ank3a Ankyrin 3a, Danio rerio

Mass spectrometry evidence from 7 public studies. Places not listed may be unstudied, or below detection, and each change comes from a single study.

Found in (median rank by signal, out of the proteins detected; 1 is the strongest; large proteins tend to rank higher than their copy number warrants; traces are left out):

ventricle	no. 200 of 5000 (1 study)
atrium	no. 330 of 5300 (1 study)
heart	no. 530 of 1200 (1 study)
larval trunk	no. 1800 of 5700 (1 study)
larva	no. 2300 of 6000 (1 study)
eye	no. 1700 of 2700 (1 study)
embryo	no. 3400 of 7700 (1 study)

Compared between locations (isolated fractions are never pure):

lens of adult wild-type AB zebrafish; lens nucleus vs lens cortex: 3.2-fold higher (n=3)